## RPL23A – Ribosomal protein L23a, Sus scrofa

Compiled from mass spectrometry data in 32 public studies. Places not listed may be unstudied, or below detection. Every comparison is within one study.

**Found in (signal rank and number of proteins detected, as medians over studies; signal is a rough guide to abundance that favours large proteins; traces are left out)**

- pancreas	no. 54 of 6500 (2 studies, 26 to 81)
- pancreatic ductal organoids	no. 130 of 8300 (1 study)
- pituitary gland	no. 120 of 6400 (1 study)
- cecum	no. 140 of 3500 (1 study)
- ileum	no. 160 of 3300 (1 study)
- jejunum	no. 200 of 3500 (1 study)
- distal colon	no. 190 of 3200 (1 study)
- stomach pylorus	no. 200 of 3000 (1 study)
- IPEC-J2 cells (Sus scrofa with Salmonella enterica)	no. 160 of 2100 (1 study)
- proximal colon	no. 240 of 3500 (1 study)
- IPEC-J2 cells	no. 190 of 2000 (1 study)
- articular cartilage	no. 100 of 520 (1 study)
- peripheral blood mononuclear cells	no. 290 of 2800 (1 study)
- liver	no. 420 of 3700 (2 studies, 270 to 580)
- duodenum	no. 410 of 3500 (1 study)
- skeletal muscle	no. 440 of 3000 (1 study)
- airway leukocytes	no. 410 of 2400 (1 study)
- small intestine submucosa	no. 310 of 1300 (1 study)
- longissimus dorsi muscle	no. 680 of 5100 (1 study)
- lung	no. 700 of 4200 (2 studies, 180 to 1200)
- lung	no. 610 of 2800 (2 studies, 290 to 930)
- jejunum (Sus scrofa domesticus with Porcine epidemic diarrhea virus)	no. 420 of 1300 (1 study)
- kidney	no. 780 of 3300 (1 study)
- stomach fundus	no. 660 of 2400 (1 study)
- anterior pituitary cells	no. 1100 of 6400 (1 study)
- breast	no. 660 of 2200 (1 study)
- jejunum	no. 590 of 1300 (1 study)
- endometrium	no. 1300 of 5100 (1 study)
- caudate nucleus	no. 1300 of 5100 (1 study)
- fermented sausage (Sus scrofa with Lactococcus lactis)	no. 850 of 1900 (1 study)
- vocal fold	no. 790 of 1600 (1 study)
- heart	no. 980 of 2400 (1 study)
- lung upper lobe	no. 1100 of 2900 (1 study)
- heart	no. 780 of 1400 (1 study)
- cerebral cortex	no. 1400 of 4600 (1 study)
- lung lower lobe	no. 1200 of 3200 (1 study)
- heart left ventricle	no. 1400 of 3500 (1 study)
- granulosa cells	no. 1800 of 3100 (1 study)

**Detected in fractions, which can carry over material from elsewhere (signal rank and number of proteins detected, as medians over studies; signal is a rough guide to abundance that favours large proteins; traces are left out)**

- small intestine, extracellular matrix	no. 68 of 700 (1 study)
- stomach, extracellular matrix	no. 83 of 560 (1 study)
- liver, microsomes	no. 420 of 1800 (1 study)
- gastric parietal cells, stimulation-associated vesicles	no. 620 of 2400 (1 study)
- gastric parietal cells, tubulovesicles	no. 700 of 2400 (1 study)